**Staphylococcus aureus nagB Glucosamine-6-phosphate deaminase [Q2G0K8]**

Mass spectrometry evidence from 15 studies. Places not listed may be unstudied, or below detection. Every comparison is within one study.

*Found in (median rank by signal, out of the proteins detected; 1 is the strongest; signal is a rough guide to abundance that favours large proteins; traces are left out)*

  cultured cells — no. 770 of 1500 (12 studies, middle half 670 to 820)

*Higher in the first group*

  pooled human serum (2 h) vs RPMI 1640 medium (2 h) — Staphylococcus aureus strain BPH2819 cultured cells — 2-fold (n=6)
  A549 cell infection environment vs TSB medium — ciprofloxacin-sensitive Staphylococcus aureus (strain NCTC 8325 background) — 1.6-fold (n=3)
  monensin-resistant mutant 2 vs susceptible parent strain — Staphylococcus aureus USA300 JE2 strains grown in Mueller-Hinton broth — 1.7-fold (n=2)
  monensin-resistant mutant 3 vs susceptible parent strain — Staphylococcus aureus USA300 JE2 strains grown in Mueller-Hinton broth — 1.5-fold (n=2)
  monensin-resistant mutant 4 vs susceptible parent strain — Staphylococcus aureus USA300 JE2 strains grown in Mueller-Hinton broth — 1.5-fold (n=2)
  3.13 µM I16 vs DMSO, exponential phase — Staphylococcus aureus NCTC 8325 cultures in exponential growth phase — 1.6-fold (n=3)
  3.13 µM I16 vs DMSO, stationary phase — Staphylococcus aureus NCTC 8325 cultures in stationary growth phase — 1.9-fold (n=3)
  500 µM 2,2-dipyridyl (6 h) vs untreated — Staphylococcus aureus USA300 LAC wild-type cells grown in TSB — 1.6-fold (n=3)
  6 µM L15 (5 h) vs DMSO — Staphylococcus aureus USA300 Lac (JE2) cells — 1.5-fold (n=4)
  growth on bovine serum vs growth on BHI — Staphylococcus aureus JE2 (MRSA) cultures grown on agar — 2.3-fold (n=5)

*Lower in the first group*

  crizotinib (0.5x MIC, 2 h) vs untreated — S. aureus Newman cultured in TSB — 1.6-fold (n=3)
  growth in milk vs growth on bovine serum — Staphylococcus aureus JE2 (MRSA) cultures grown on agar — 2-fold (n=5)